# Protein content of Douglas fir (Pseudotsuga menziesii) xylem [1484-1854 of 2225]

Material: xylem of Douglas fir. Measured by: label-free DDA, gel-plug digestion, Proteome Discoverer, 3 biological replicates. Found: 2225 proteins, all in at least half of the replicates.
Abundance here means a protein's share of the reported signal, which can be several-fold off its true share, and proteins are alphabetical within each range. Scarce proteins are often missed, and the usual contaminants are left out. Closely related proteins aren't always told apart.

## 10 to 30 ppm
gene_or_accession,protein
KRHB1_HUMAN,
PSME_00000169-RA,villin-3
PSME_00000191-RA,probable receptor-like protein kinase At5g15080
PSME_00000217-RA,rab family GTPase
PSME_00000323-RA,
PSME_00000476-RA,ATP-dependent chaperone ClpB
PSME_00000556-RA,aldehyde dehydrogenase family protein
PSME_00000652-RA,alpha/beta fold hydrolase
PSME_00000657-RA,"Xyloglucan endotransglucosylase/hydrolase protein A precursor, putative"
PSME_00000729-RA,RNA polymerase II transcriptional coactivator KELP
PSME_00000783-RA,uroporphyrinogen decarboxylase
PSME_00001208-RA,xyloglucan endotransglucosylase/hydrolase protein 9
PSME_00001299-RA,tetraspanin-8
PSME_00001415-RA,"argininosuccinate lyase, chloroplastic"
PSME_00001416-RA,sulfite oxidase-like isoform X2
PSME_00001420-RA,"tryptophan--tRNA ligase, cytoplasmic"
PSME_00001470-RA,proline synthase co-transcribed bacterial homolog protein isoform X2
PSME_00001475-RA,T-complex protein 1 subunit zeta
PSME_00001508-RA,uninformative
PSME_00001539-RA,signal recognition particle 54 kDa protein 2-like
PSME_00001595-RA,acidic leucine-rich nuclear phosphoprotein 32-related protein
PSME_00001725-RA,"cystathionine beta-lyase, putative"
PSME_00001833-RA,Rab2/RabB-family small GTPase
PSME_00002049-RA,E3 ubiquitin-protein ligase RGLG1-like
PSME_00002107-RA,DNA replication licensing factor MCM3
PSME_00002246-RA,reticuline oxidase
PSME_00002377-RA,
PSME_00002595-RA,"3-methyl-2-oxobutanoate hydroxymethyltransferase 1, mitochondrial-like"
PSME_00002622-RA,dnaJ homolog subfamily B member 4-like
PSME_00002671-RA,60S ribosomal protein L23a-like
PSME_00002859-RA,"elongation factor Ts, mitochondrial"
PSME_00002971-RA,lysine--tRNA ligase-like isoform X1
PSME_00003492-RA,polyadenylate-binding protein 2
PSME_00003658-RA,NADH-ubiquinone oxidoreductase 20.9 kDa subunit
PSME_00003745-RA,L-gulonolactone oxidase
PSME_00004074-RA,omega-hydroxypalmitate O-feruloyl transferase
PSME_00004228-RA,"ferredoxin-dependent glutamate synthase, chloroplastic isoform X1"
PSME_00004308-RA,poly
PSME_00004319-RA,probable phenylalanine--tRNA ligase beta subunit
PSME_00004401-RA,FRIGIDA-like protein 3
PSME_00004438-RA,aminopeptidase M1
PSME_00004716-RA,valine--tRNA ligase
PSME_00004841-RA,protein PEROXIN-4 isoform X1
PSME_00005252-RA,subtilisin-like protease
PSME_00005297-RA,probable inactive purple acid phosphatase 2
PSME_00005305-RA,"succinate dehydrogenase subunit 6, mitochondrial"
PSME_00005373-RA,endophilin-A1
PSME_00005525-RA,transcription factor Pur-alpha 1-like isoform X1
PSME_00005937-RA,calnexin homolog
PSME_00005952-RA,"serine hydroxymethyltransferase, mitochondrial"
PSME_00006031-RA,"methylcrotonoyl-CoA carboxylase subunit alpha, mitochondrial-like"
PSME_00006062-RA,116 kDa U5 small nuclear ribonucleoprotein component
PSME_00006131-RA,V(D)J recombination-activating protein 2 isoform 3
PSME_00006251-RA,26S proteasome regulatory subunit RPN13
PSME_00006428-RA,universal stress protein A-like protein isoform X2
PSME_00006546-RA,dnaJ homolog subfamily C member 16-like isoform X2
PSME_00006600-RA,protein transport protein SEC16B homolog
PSME_00006614-RA,aldehyde dehydrogenase family 3 member H1
PSME_00006791-RA,"non-symbiotic hemoglobin, putative"
PSME_00006930-RA,"translation elongation factor G, putative"
PSME_00006942-RA,caffeoyl-CoA O-methyltransferase
PSME_00007060-RA,
PSME_00007173-RA,serine/threonine-protein phosphatase PP2A catalytic subunit
PSME_00007758-RA,subtilisin-like protease SBT5.3
PSME_00007870-RA,THO complex subunit 4D
PSME_00007930-RA,"zinc metalloprotease, putative"
PSME_00008062-RA,actin-depolymerizing factor 7-like
PSME_00008130-RA,formation of crista junctions protein 1-like isoform X2
PSME_00008309-RA,"fk506 binding protein, putative"
PSME_00008387-RA,beta-galactosidase 8
PSME_00008919-RA,uninformative
PSME_00008982-RA,"phosphoribosylglycinamide formyltransferase, chloroplastic"
PSME_00009108-RA,dynamin-related protein 3A
PSME_00009192-RA,Coatomer subunit beta-1
PSME_00009333-RA,UBP1-associated protein 2B-like
PSME_00009589-RA,acyl-CoA-binding domain-containing protein 4-like isoform X2
PSME_00009637-RA,glutathione S-transferase F10-like
PSME_00009850-RA,transmembrane protein 214
PSME_00009858-RA,"amidophosphoribosyltransferase, chloroplastic-like"
PSME_00009912-RA,leucoanthocyanidin dioxygenase
PSME_00010161-RA,kinesin-1
PSME_00010362-RA,"alpha-glucan water dikinase, chloroplastic"
PSME_00010418-RA,"Carbonic anhydrase 2, CA2 isoform 1"
PSME_00010463-RA,putative cell division cycle ATPase
PSME_00010571-RA,tubulin alpha chain
PSME_00010733-RA,trans-cinnamate 4-monooxygenase
PSME_00010785-RA,10 kDa chaperonin-like
PSME_00010876-RA,probable prolyl 4-hydroxylase 4
PSME_00011120-RA,peroxisomal fatty acid beta-oxidation multifunctional protein AIM1-like
PSME_00011197-RA,ras GTPase-activating protein-binding protein 1-like
PSME_00011217-RA,exosome complex component RRP43-like
PSME_00011436-RA,"carbamoyl-phosphate synthase small chain, chloroplastic-like"
PSME_00011781-RA,prolyl endopeptidase
PSME_00011787-RA,YTH domain-containing family protein 2
PSME_00011847-RA,Threonine aldolase 1 isoform 5
PSME_00011903-RA,heat shock protein
PSME_00012180-RA,U-box domain-containing protein 72-like
PSME_00012287-RA,HMG1/2-like protein
PSME_00012389-RA,phosphomannomutase-like isoform X2
PSME_00012425-RA,ubiquitin fusion degradation protein 1 homolog isoform X2
PSME_00012477-RA,dihydroflavonol-4-reductase
PSME_00012578-RA,"chorismate mutase 1, chloroplastic"
PSME_00012704-RA,transmembrane emp24 domain-containing protein p24delta9
PSME_00013075-RA,thioredoxin reductase NTRB-like
PSME_00013115-RA,
PSME_00013198-RA,probable inactive serine/threonine-protein kinase scy1
PSME_00013307-RA,"translation initiation factor IF-2, chloroplastic-like"
PSME_00013324-RA,lipase-like PAD4
PSME_00013478-RA,SEC12-like protein 2
PSME_00013820-RA,DEAD-box ATP-dependent RNA helicase 7
PSME_00013966-RA,"Aspartic proteinase Asp1 precursor, putative"
PSME_00014093-RA,alpha-galactosidase isoform X1
PSME_00014323-RA,alpha-dioxygenase 1-like
PSME_00014376-RA,UDP-glycosyltransferase 86A2
PSME_00014395-RA,"ATPase 10, plasma membrane-type"
PSME_00014615-RA,"zinc finger protein, putative"
PSME_00014646-RA,KH domain-containing protein At4g18375
PSME_00015243-RA,ATP synthase CF1 epsilon chain (chloroplast)
PSME_00015245-RA,"pentatricopeptide repeat-containing protein At4g32450, mitochondrial-like"
PSME_00015272-RA,DNA-binding family protein
PSME_00015383-RA,GDSL esterase/lipase At1g74460
PSME_00015395-RA,Coatomer subunit beta-1
PSME_00015567-RA,acid phosphatase survival protein SurE
PSME_00015720-RA,peroxisomal membrane protein 11C-like
PSME_00015956-RA,"photosystem II stability/assembly factor HCF136, chloroplastic-like isoform X1"
PSME_00016087-RA,thaumatin-like protein
PSME_00016123-RA,IAA-amino acid hydrolase ILR1-like 6
PSME_00016306-RA,40S ribosomal protein S19-3
PSME_00016529-RA,probable LRR receptor-like serine/threonine-protein kinase At5g48740-like isoform X1
PSME_00016739-RA,bifunctional protein FolD 2
PSME_00016764-RA,universal stress protein A-like protein
PSME_00016824-RA,putative heterogeneous nuclear ribonucleoprotein A1-like 3
PSME_00016862-RA,histone acetyltransferase HAC1
PSME_00017034-RA,40S ribosomal protein S12-like
PSME_00017046-RA,"heat shock 70 kDa protein, mitochondrial"
PSME_00017170-RA,probable aldo-keto reductase 1-like
PSME_00017190-RA,probable alpha-galactosidase
PSME_00017472-RA,large proline-rich protein BAG6-like
PSME_00017765-RA,"1,4-dihydroxy-2-naphthoyl-CoA synthase, peroxisomal isoform X1"
PSME_00017871-RA,subtilisin-like protease
PSME_00017913-RA,acyl-CoA-binding domain-containing protein 4-like isoform X2
PSME_00017914-RA,acyl-CoA-binding domain-containing protein 4-like isoform X3
PSME_00018022-RA,"protein TIC 22, chloroplastic"
PSME_00018097-RA,ankyrin repeat domain-containing protein 2
PSME_00018127-RA,"4-hydroxy-tetrahydrodipicolinate synthase, chloroplastic-like"
PSME_00018406-RA,probable carboxylesterase 15
PSME_00018457-RA,T-complex protein 1 subunit beta-like
PSME_00018460-RA,Plant basic secretory protein (BSP) family protein
PSME_00018524-RA,Chain A family protein
PSME_00018977-RA,putative methionine--tRNA ligase
PSME_00019171-RA,purple acid phosphatase 3-like isoform X1
PSME_00019346-RA,"aconitate hydratase, cytoplasmic"
PSME_00019474-RA,protein WEAK CHLOROPLAST MOVEMENT UNDER BLUE LIGHT 1-like
PSME_00019626-RA,multicopper oxidase LPR2-like
PSME_00019628-RA,26S proteasome non-ATPase regulatory subunit 5
PSME_00019641-RA,guanine nucleotide-binding protein subunit beta-2
PSME_00019769-RA,26S protease regulatory subunit 6A homolog A
PSME_00019784-RA,"protein TOC75-3, chloroplastic-like"
PSME_00019910-RA,probable protein arginine N-methyltransferase 3
PSME_00020105-RA,dynamin-related protein 5A
PSME_00020111-RA,Ubiquitin-conjugating enzyme 36 isoform 2
PSME_00020210-RA,putative glucose-6-phosphate 1-epimerase
PSME_00020288-RA,"uridine kinase-like protein 1, chloroplastic"
PSME_00020572-RA,"hydrolase, NUDIX family protein"
PSME_00020645-RA,protein TONNEAU 1a
PSME_00020747-RA,somatic embryogenesis receptor kinase 1
PSME_00020842-RA,"probable phosphoribosylformylglycinamidine synthase, chloroplastic/mitochondrial"
PSME_00020973-RA,random slug protein 5-like
PSME_00021338-RA,uninformative
PSME_00021635-RA,Peroxidase superfamily protein
PSME_00021898-RA,beta-D-xylosidase 4-like
PSME_00021906-RA,"D-2-hydroxyglutarate dehydrogenase, mitochondrial isoform X2"
PSME_00022060-RA,UDP-glucuronic acid decarboxylase 6-like
PSME_00022064-RA,cyprosin
PSME_00022237-RA,zinc finger CCHC domain-containing protein 8
PSME_00022365-RA,dehydroascorbate reductase family protein
PSME_00022417-RA,protein FLX-like 1
PSME_00022629-RA,beta-hexosaminidase 2
PSME_00022884-RA,Binding isoform 1
PSME_00023026-RA,"6-phosphofructo-2-kinase/fructose-2,6-bisphosphatase isoform X1"
PSME_00023028-RA,ABC transporter B family member 15-like
PSME_00023257-RA,vacuolar protein sorting-associated protein 4-like
PSME_00023444-RA,peptidase family protein
PSME_00023616-RA,tubulin gamma-1 chain
PSME_00023630-RA,caffeoylshikimate esterase-like isoform X1
PSME_00023723-RA,"1-deoxy-D-xylulose 5-phosphate reductoisomerase, chloroplastic"
PSME_00023736-RA,"pyruvate dehydrogenase E1 component subunit alpha, mitochondrial"
PSME_00024357-RA,protein arginine N-methyltransferase PRMT10
PSME_00025034-RA,phosphoribosylamine--glycine ligase
PSME_00025168-RA,upstream activation factor subunit UAF30-like
PSME_00025177-RA,"adenine nucleotide transporter BT1, chloroplastic/mitochondrial"
PSME_00025339-RA,"threonine dehydratase biosynthetic, chloroplastic-like"
PSME_00025844-RA,"DNA repair protein reca, putative"
PSME_00025936-RA,"glucose-6-phosphate/phosphate translocator 2, chloroplastic-like"
PSME_00025994-RA,alpha-galactosidase
PSME_00026026-RA,glutathione S-transferase U17-like isoform X2
PSME_00026199-RA,"aldehyde dehydrogenase family 2 member B7, mitochondrial-like"
PSME_00026488-RA,Alpha-amylase isozyme 2A
PSME_00026577-RA,S-adenosylmethionine synthase 2
PSME_00026766-RA,RNA demethylase ALKBH5-like
PSME_00026772-RA,
PSME_00026808-RA,60S ribosomal protein L30-like
PSME_00026889-RA,heavy metal-associated isoprenylated plant protein 26-like
PSME_00026943-RA,late embryogenesis abundant protein D-34-like
PSME_00027043-RA,"glucan endo-1,3-beta-glucosidase 3 isoform X2"
PSME_00027085-RA,double-stranded RNA-binding protein 1-like
PSME_00027295-RA,early nodulin-like protein 2
PSME_00027428-RA,
PSME_00027843-RA,amidase 1-like isoform X1
PSME_00028035-RA,actin cytoskeleton-regulatory complex protein PAN1
PSME_00028197-RA,"glycine--tRNA ligase 1, mitochondrial-like"
PSME_00028387-RA,blue copper protein-like
PSME_00028685-RA,"outer envelope pore protein 16-3, chloroplastic/mitochondrial"
PSME_00028787-RA,Rieske (2Fe-2S) domain-containing protein
PSME_00028863-RA,major allergen Pru ar 1
PSME_00029181-RA,retinol dehydrogenase 12-like isoform X1
PSME_00029258-RA,"grpE protein homolog, mitochondrial-like isoform X2"
PSME_00029757-RA,GDSL esterase/lipase At4g01130-like
PSME_00030153-RA,lysosomal beta glucosidase-like
PSME_00030435-RA,allantoate deiminase
PSME_00030563-RA,organellar oligopeptidase A
PSME_00030692-RA,basic leucine zipper and W2 domain-containing protein 2-like
PSME_00030736-RA,xyloglucan endotransglucosylase/hydrolase protein 9
PSME_00030771-RA,L-gulonolactone oxidase-like
PSME_00030812-RA,26S proteasome non-ATPase regulatory subunit 8 homolog A
PSME_00030822-RA,peptide-N4-(N-acetyl-beta-glucosaminyl)asparagine amidase A-like isoform X2
PSME_00030932-RA,probable serine/threonine-protein kinase At5g41260
PSME_00030936-RA,Cellulase protein
PSME_00031044-RA,dnaJ protein homolog 2-like
PSME_00031144-RA,senescence-associated carboxylesterase 101
PSME_00031251-RA,hypersensitive-induced response protein 1
PSME_00031582-RA,target of Myb protein 1
PSME_00031611-RA,"ribulose bisphosphate carboxylase/oxygenase activase, chloroplastic isoform X1"
PSME_00031819-RA,glutathione S-transferase omega-like 2
PSME_00031972-RA,surfeit locus protein 1
PSME_00032049-RA,NADH dehydrogenase
PSME_00032197-RA,catalase-3
PSME_00032374-RA,UDP-D-apiose/UDP-D-xylose synthase 2
PSME_00032446-RA,"photosystem II 22 kDa protein, chloroplastic-like"
PSME_00032893-RA,Periplasmic beta-glucosidase
PSME_00033063-RA,tetrahydrocannabinolic acid synthase-like
PSME_00033303-RA,Uncharacterized protein isoform 2
PSME_00033307-RA,Serine carboxypeptidase-like 35
PSME_00033328-RA,BSD domain-containing protein 1-like
PSME_00033349-RA,ribosomal protein L7Ae/L30e/S12e/Gadd45 family protein
PSME_00033405-RA,glutamate decarboxylase isoform2
PSME_00033888-RA,TIM-barrel signal transduction protein isoform 2
PSME_00033945-RA,aspartic proteinase nepenthesin-2
PSME_00034015-RA,"argininosuccinate synthase, chloroplastic-like"
PSME_00034021-RA,NECAP-like protein CG9132
PSME_00034549-RA,nicastrin
PSME_00034634-RA,dolichyl-diphosphooligosaccharide--protein glycosyltransferase subunit STT3B
PSME_00034743-RA,"AP-4 complex subunit mu, partial"
PSME_00035104-RA,"ferritin-3, chloroplastic"
PSME_00035355-RA,"multiple organellar RNA editing factor 2, chloroplastic-like"
PSME_00035517-RA,coatomer subunit epsilon-1
PSME_00035525-RA,EH domain-containing protein 1-like isoform X2
PSME_00035580-RA,NHP2-like protein 1
PSME_00035677-RA,aldehyde dehydrogenase family 2 member C4 isoform X2
PSME_00035998-RA,ras-related protein Rab11C
PSME_00036308-RA,"basic 7S globulin 2 precursor small subunit, putative"
PSME_00036591-RA,phosphoglycerate mutase
PSME_00036730-RA,glutamate dehydrogenase 1
PSME_00036887-RA,ATP synthase CF1 beta chain (chloroplast)
PSME_00037181-RA,programmed cell death protein 4
PSME_00038214-RA,"ankyrin repeat domain-containing protein, chloroplastic"
PSME_00038438-RA,zeatin O-glucosyltransferase-like
PSME_00039551-RA,putative clathrin assembly protein At2g25430
PSME_00039587-RA,ALG-2 interacting protein X
PSME_00039771-RA,eukaryotic translation initiation factor 2 subunit alpha-like
PSME_00039816-RA,DNA-binding protein DDB_G0278111-like isoform X2
PSME_00040080-RA,protein ELC-like
PSME_00040089-RA,neutral alpha-glucosidase C-like
PSME_00040732-RA,probable phospholipid hydroperoxide glutathione peroxidase
PSME_00040829-RA,probable polygalacturonase
PSME_00041350-RA,"glyoxylate/succinic semialdehyde reductase 2, chloroplastic"
PSME_00041420-RA,heterogeneous nuclear ribonucleoprotein A2 homolog 1
PSME_00041811-RA,serine/threonine-protein phosphatase BSL3
PSME_00041897-RA,Bifunctional aspartokinase/homoserine dehydrogenase
PSME_00042409-RA,60S ribosomal protein L7-2
PSME_00042689-RA,bifunctional dihydroflavonol 4-reductase/flavanone 4-reductase
PSME_00042934-RA,FAS-associated factor 2
PSME_00043255-RA,probable polyamine oxidase 5
PSME_00043417-RA,"probable 6-phosphogluconolactonase 4, chloroplastic-like"
PSME_00043687-RA,eukaryotic initiation factor 4A-8
PSME_00043968-RA,pectinesterase
PSME_00044121-RA,feruloyl CoA ortho-hydroxylase 2-like
PSME_00044181-RA,nitrilase-like protein 2
PSME_00044770-RA,40S ribosomal protein S11 isoform X2
PSME_00044851-RA,isoflavone reductase-like protein
PSME_00044951-RA,MLP-like protein 423
PSME_00044995-RA,activator of 90 kDa heat shock protein ATPase homolog
PSME_00045480-RA,mannose-1-phosphate guanylyltransferase 1-like isoform X1
PSME_00045686-RA,"lon protease homolog, mitochondrial-like, partial"
PSME_00045996-RA,Ketose-bisphosphate aldolase class-II family protein isoform 1
PSME_00046562-RA,5-oxoprolinase
PSME_00046692-RA,LOW QUALITY PROTEIN: putative amidase C869.01
PSME_00047035-RA,CAAX prenyl protease 1 homolog
PSME_00047097-RA,Acyl-activating enzyme 7
PSME_00047154-RA,not_annotated
PSME_00047366-RA,maturation protein PM3
PSME_00047600-RA,"glucan endo-1,3-beta-glucosidase 3 isoform X2"
PSME_00047690-RA,ubiquitin-conjugating enzyme E2 variant 1C isoform X2
PSME_00047699-RA,probable sarcosine oxidase
PSME_00047891-RA,isopentenyl diphosphate isomerase
PSME_00048091-RA,hydroquinone glucosyltransferase-like
PSME_00048674-RA,cysteine-rich repeat secretory protein 15
PSME_00048762-RA,"beta-amylase 1, chloroplastic"
PSME_00049361-RA,peroxidase 12-like
PSME_00049784-RA,light-regulated protein
PSME_00049807-RA,"photosystem I reaction center subunit N, chloroplastic-like"
PSME_00050139-RA,protein HOTHEAD-like
PSME_00050287-RA,"pyruvate dehydrogenase E1 component subunit alpha-3, chloroplastic"
PSME_00050333-RA,"translocase of chloroplast 34, chloroplastic"
PSME_00050349-RA,Chain A family protein
PSME_00051006-RA,24-methylene lophenol C-24 methyltransferase
PSME_00051409-RA,"naringenin,2-oxoglutarate 3-dioxygenase-like"
PSME_00051690-RA,60S ribosomal protein L15-1
PSME_00051840-RA,UF642 l-GalL-responsive protein 1
PSME_00051893-RA,L-lactate dehydrogenase A-like
PSME_00051954-RA,galactose oxidase-like
PSME_00052770-RA,cysteine-rich receptor-like protein kinase 10
PSME_00052884-RA,EH domain-containing protein 1-like
PSME_00053002-RA,not_annotated
PSME_00053179-RA,17.6 kDa class I heat shock protein-like
PSME_00053816-RA,"Nucleic acid-binding, OB-fold-like protein"
PSME_00055005-RA,DNA-directed RNA polymerases IV and V subunit 2
PSME_00055631-RA,putative germin-like protein 2-1
PSME_00055930-RA,"cell division protein FtsZ homolog 2-1, chloroplastic-like isoform X3"
PSME_00056062-RA,probable rhamnose biosynthetic enzyme 1
PSME_00056101-RA,mitochondrial import inner membrane translocase subunit TIM17-2-like
PSME_00056531-RA,probable acetyltransferase NATA1-like
PSME_00056584-RA,ataxin-3 homolog isoform X2
PSME_00056852-RA,trafficking protein particle complex subunit 12
PSME_00056854-RA,glycylpeptide N-tetradecanoyltransferase 1
PSME_00057057-RA,serine carboxypeptidase-like enzyme

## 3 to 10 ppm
gene_or_accession,description
AMYS_HUMAN,
PSME_00001635-RA,"nucleolar GTP-binding protein, putative"
PSME_00002374-RA,heat shock 70 kDa protein 17
PSME_00002475-RA,"cytochrome b6-f complex iron-sulfur subunit 2, chloroplastic"
PSME_00003390-RA,catalase isozyme 1-like
PSME_00003708-RA,far upstream element-binding protein 1-like
PSME_00004027-RA,"30S ribosomal protein S1, chloroplastic-like isoform X3"
PSME_00004056-RA,polypyrimidine tract-binding protein homolog 3 isoform X1
PSME_00004917-RA,"probable acyl-activating enzyme 18, peroxisomal isoform X1"
PSME_00005540-RA,probably inactive leucine-rich repeat receptor-like protein kinase IMK2
PSME_00008032-RA,"heat-shock protein, putative"
PSME_00009380-RA,elongation factor 1-alpha
PSME_00011218-RA,"dnaJ homolog 1, mitochondrial-like"
PSME_00011482-RA,alpha-amylase-like
PSME_00013870-RA,"probable hydroxyacylglutathione hydrolase 2, chloroplast-like"
PSME_00015091-RA,beta-glucosidase 12-like isoform X2
PSME_00017555-RA,SNF1-related protein kinase regulatory subunit gamma-1-like
PSME_00020216-RA,"ATPase 1, plasma membrane-type"
PSME_00020312-RA,phosphate metabolism protein 8-like
PSME_00022433-RA,ubiquitin carboxyl-terminal hydrolase 14
PSME_00023454-RA,"LRX1, putative"
PSME_00025101-RA,S-adenosylmethionine synthase 1
PSME_00030975-RA,NEDD8-activating enzyme E1 regulatory subunit-like
PSME_00031056-RA,peroxidase 12-like
PSME_00035511-RA,phytochrome B
PSME_00035741-RA,Calmodulin-binding protein isoform 1
PSME_00036384-RA,DNA-directed RNA polymerases II and V subunit 8A-like
PSME_00037845-RA,leucoanthocyanidin dioxygenase
PSME_00039022-RA,1-aminocyclopropane-1-carboxylate oxidase 3
PSME_00047800-RA,Nucleolar RNA-binding Nop10p family protein
PSME_00048317-RA,1-Cys peroxiredoxin PER1
PSME_00049884-RA,protein SRG1
PSME_00049980-RA,"peroxidase 56-like, partial"
PSME_00050554-RA,wall-associated receptor kinase-like 10
PSME_00055932-RA,poly(rC)-binding protein 1-like